Title: Liver microsomal proteins in newborn versus adult Göttingen minipigs

Liver microsomes from Göttingen minipigs collected within 24 hours of birth were compared with those of adult males. At birth the liver is only beginning to take over drug metabolism from the placenta and mother. The adult livers came from a separate source.

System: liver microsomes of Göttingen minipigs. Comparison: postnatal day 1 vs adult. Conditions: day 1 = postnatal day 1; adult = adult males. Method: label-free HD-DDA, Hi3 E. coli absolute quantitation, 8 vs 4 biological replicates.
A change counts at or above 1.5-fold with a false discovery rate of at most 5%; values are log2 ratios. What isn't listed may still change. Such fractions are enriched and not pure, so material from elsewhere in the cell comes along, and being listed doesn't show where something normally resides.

Of 236 proteins compared, 52 were higher and 50 lower in “day 1” than in “adult”.

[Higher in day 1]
RPS14 – Small ribosomal subunit protein uS11; +4.1, 8/8 agree
FTH1 – Ferritin heavy chain; +3.5, 8/8 agree
FTL – Ferritin light chain; +3.2, 8/8 agree
CCT3 – T-complex protein 1 subunit gamma; +3.1, 8/8 agree
LTF – Lactotransferrin; +2.1, 8/8 agree
APOA4 – Apolipoprotein A-IV; +2.1, 8/8 agree
S100A12 – Protein S100-A12; +2.1, 8/8 agree
HMGB1 – High mobility group protein B1; +1.5, 8/8 agree
RPL10 – Large ribosomal subunit protein uL16; +1.5, 8/8 agree
ATP5IF1 – ATPase inhibitor, mitochondrial; +1.3, 8/8 agree
RPL29 – Large ribosomal subunit protein eL29; +1.3, 8/8 agree
RPL27 – Large ribosomal subunit protein eL27; +1.3, 8/8 agree
RPS3 – Small ribosomal subunit protein uS3; +1.2, 8/8 agree
RPL35 – Large ribosomal subunit protein uL29; +1.1, 7/8 agree
SRSF2 – Serine/arginine-rich splicing factor 2; +1.1, 8/8 agree
PTBP1 – Polypyrimidine tract-binding protein 1; +1.1, 8/8 agree
HMGB2 – High mobility group protein B2; +1.1, 8/8 agree
RPS21 – Small ribosomal subunit protein eS21; +1.1, 8/8 agree
RPL31 – Large ribosomal subunit protein eL31; +1.1, 8/8 agree
ROCK2 – Rho-associated protein kinase 2; +1.1, 8/8 agree
RPL15 – Large ribosomal subunit protein eL15; +1.0, 8/8 agree
LMNA – Prelamin-A/C; +1.0, 8/8 agree
RPL23 – Large ribosomal subunit protein uL14; +1.0, 8/8 agree
EIF4A3 – Eukaryotic initiation factor 4A-III; +1.0, 8/8 agree
RPL5 – Large ribosomal subunit protein uL18; +1.0, 8/8 agree
RPS13 – Small ribosomal subunit protein uS15; +0.9, 8/8 agree
RPS17 – Small ribosomal subunit protein eS17; +0.9, 8/8 agree
RPLP2 – Large ribosomal subunit protein P2; +0.9, 8/8 agree
RPS18 – Small ribosomal subunit protein uS13; +0.9, 7/8 agree
CBR1 – Carbonyl reductase [NADPH] 1; +0.9, 8/8 agree
MYL6 – Myosin light polypeptide 6; +0.9, 7/8 agree
RPL36A – Large ribosomal subunit protein eL42; +0.9, 8/8 agree
AHSG – Alpha-2-HS-glycoprotein; +0.8, 8/8 agree
TPT1 – Translationally-controlled tumor protein; +0.8, 8/8 agree
RPL14 – Large ribosomal subunit protein eL14; +0.8, 8/8 agree
RPL3 – Large ribosomal subunit protein uL3; +0.8, 8/8 agree
RPL11 – Large ribosomal subunit protein uL5; +0.8, 7/8 agree
ITGB1 – Integrin beta-1; +0.8, 8/8 agree
RPL6 – Large ribosomal subunit protein eL6; +0.8, 8/8 agree
RPS12 – Small ribosomal subunit protein eS12; +0.8, 8/8 agree
RPSA – Small ribosomal subunit protein uS2; +0.8, 8/8 agree
RPS16 – Small ribosomal subunit protein uS9; +0.8, 8/8 agree
RPS20 – Small ribosomal subunit protein uS10; +0.7, 8/8 agree
SRSF1 – Serine/arginine-rich splicing factor 1; +0.7, 8/8 agree
RPS23 – Small ribosomal subunit protein uS12; +0.7, 8/8 agree
GSN – Gelsolin; +0.7, 8/8 agree
RPS19 – Small ribosomal subunit protein eS19; +0.7, 8/8 agree
RACK1 – Small ribosomal subunit protein RACK1; +0.7, 8/8 agree
SERPINA1 – Alpha-1-antitrypsin; +0.7, 8/8 agree
HP – Haptoglobin; +0.6, 8/8 agree
RPL10A – Large ribosomal subunit protein uL1; +0.6, 8/8 agree
PPIA – Peptidyl-prolyl cis-trans isomerase A; +0.6, 8/8 agree

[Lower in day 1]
MMUT – Methylmalonyl-CoA mutase, mitochondrial; -6.1, 7/7 agree
FMO1 – Flavin-containing monooxygenase 1; -4.7, 8/8 agree
CYP4A21 – Taurochenodeoxycholic 6 alpha-hydroxylase; -4.6, 8/8 agree
COMT – Catechol O-methyltransferase; -4.6, 6/6 agree
CYP3A46 – Cytochrome P450; -4.3, 8/8 agree
CYP2D6 – Cytochrome P450 family 2 subfamily D polypeptide 6; -4.2, 8/8 agree
MGST1 – Microsomal glutathione S-transferase 1; -4.0, 8/8 agree
B5LX22 – Cytochrome P450 CYP3A; -3.9, 8/8 agree
CYP2C34 – Cytochrome P450 2C34; -3.8, 8/8 agree
CYP2D25 – Vitamin D(3) 25-hydroxylase; -3.5, 8/8 agree
CYP3A22 – Cytochrome P450 subfamily IIIA polypeptide 22 isoform 1; -3.4, 8/8 agree
CYP51A1 – Cytochrome P450, family 51, subfamily A, polypeptide 1; -3.3, 8/8 agree
CYP2C49 – Cytochrome P450 2C49; -3.0, 8/8 agree
Q29550 – Liver carboxylesterase; -2.8, 8/8 agree
CYB5A – Cytochrome b5; -2.0, 8/8 agree
PRDX6 – Peroxiredoxin-6; -2.0, 8/8 agree
MTTP – Microsomal triglyceride transfer protein large subunit; -2.0, 8/8 agree
MT-CO2 – Cytochrome c oxidase subunit 2; -1.9, 8/8 agree
CYP2C33 – Cytochrome P450 2C33; -1.8, 8/8 agree
BHMT – Betaine--homocysteine S-methyltransferase 1; -1.7, 8/8 agree
FAAH – Fatty-acid amide hydrolase 1; -1.7, 8/8 agree
CYB5R3 – NADH-cytochrome b5 reductase 3; -1.7, 8/8 agree
CAT – Catalase; -1.6, 8/8 agree
POR – NADPH--cytochrome P450 reductase; -1.6, 8/8 agree
EPHX1 – Epoxide hydrolase 1; -1.6, 8/8 agree
PCCB – Propionyl-CoA carboxylase beta chain, mitochondrial; -1.5, 8/8 agree
PGRMC1 – Membrane-associated progesterone receptor component 1; -1.5, 8/8 agree
MAOB – Amine oxidase [flavin-containing] B; -1.4, 8/8 agree
P51781 – Glutathione S-transferase alpha M14; -1.4, 8/8 agree
ALDH2 – Aldehyde dehydrogenase, mitochondrial; -1.3, 8/8 agree
ARG1 – Arginase-1; -1.3, 8/8 agree
ALB – Albumin; -1.3, 8/8 agree
FABP1 – Fatty acid-binding protein, liver; -1.2, 8/8 agree
MYL9 – Myosin regulatory light polypeptide 9; -1.2, 8/8 agree
OTC – Ornithine transcarbamylase, mitochondrial; -1.2, 8/8 agree
CTSD – Cathepsin D; -1.2, 8/8 agree
HPRT1 – Hypoxanthine-guanine phosphoribosyltransferase; -1.1, 8/8 agree
CRYZ – Quinone oxidoreductase; -0.9, 8/8 agree
ACY1 – Aminoacylase-1; -0.9, 7/8 agree
CTH – Cystathionine gamma-lyase; -0.9, 7/8 agree
TMSB4 – Thymosin beta-4; -0.9, 8/8 agree
CYP1A2 – Cytochrome P450; -0.8, 8/8 agree
APOE – Apolipoprotein E; -0.8, 8/8 agree
SOD1 – Superoxide dismutase [Cu-Zn]; -0.8, 8/8 agree
TMCO1 – Calcium load-activated calcium channel; -0.8, 8/8 agree
GNA11 – Guanine nucleotide-binding protein subunit alpha-11; -0.8, 8/8 agree
ETFDH – Electron transfer flavoprotein-ubiquinone oxidoreductase, mitochondrial; -0.7, 8/8 agree
C3 – Complement C3; -0.7, 8/8 agree
CMPK1 – UMP-CMP kinase; -0.7, 7/8 agree
SDHA – Succinate dehydrogenase [ubiquinone] flavoprotein subunit, mitochondrial; -0.6, 8/8 agree

Newborn microsomes have much less FMO1, COMT and most cytochrome P450s, including CYP4A21, CYP3A, CYP2D and CYP2C forms, as well as less P450 reductase. Ferritin chains and ribosomal proteins are higher. Lactotransferrin and S100-A12, which are neutrophil proteins, are also higher, possibly reflecting blood-forming or immune cells still present in the newborn liver.